# Macaca mulatta NDUFA10 (NADH dehydrogenase [ubiquinone] 1 alpha subcomplex subunit 10, mitochondrial)

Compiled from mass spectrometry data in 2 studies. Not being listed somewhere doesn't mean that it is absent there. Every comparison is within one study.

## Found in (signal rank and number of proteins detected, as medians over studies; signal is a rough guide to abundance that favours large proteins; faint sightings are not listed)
heart [#140 of 3300 (1 study)]
frontal pole [#370 of 6000 (1 study)]
superior temporal gyrus [#370 of 6000 (1 study)]
supramarginal gyrus [#410 of 6200 (1 study)]
kidney [#420 of 5900 (1 study)]
hypothalamus [#440 of 6100 (1 study)]
hippocampus [#460 of 5800 (1 study)]
pituitary gland [#550 of 7200 (1 study)]
primary visual cortex [#230 of 1200 (1 study)]
skeletal muscle [#340 of 2000 (1 study)]
duodenum [#630 of 5900 (1 study)]
dorsolateral prefrontal cortex [#280 of 1100 (1 study)]
adrenal gland [#740 of 7100 (1 study)]
entorhinal cortex [#320 of 1300 (1 study)]
pancreas [#660 of 5300 (1 study)]
liver [#750 of 4900 (1 study)]
ileocecum [#810 of 5300 (1 study)]
stomach [#960 of 6600 (1 study)]
thymus [#1100 of 6800 (1 study)]
cecum [#1100 of 6500 (1 study)]
thyroid gland [#1100 of 5000 (1 study)]
facial skin [#890 of 3400 (1 study)]
spleen [#1200 of 6400 (1 study)]
fallopian tube [#1300 of 6400 (1 study)]
skin of back [#1500 of 5300 (1 study)]
femoral vein [#1200 of 3300 (1 study)]
carotid artery [#1500 of 4500 (1 study)]
uterus [#1700 of 4800 (1 study)]
femoral artery [#1600 of 3500 (1 study)]
lung [#2100 of 6200 (1 study)]
aortic arch [#1900 of 4800 (1 study)]
ovary [#1900 of 4400 (1 study)]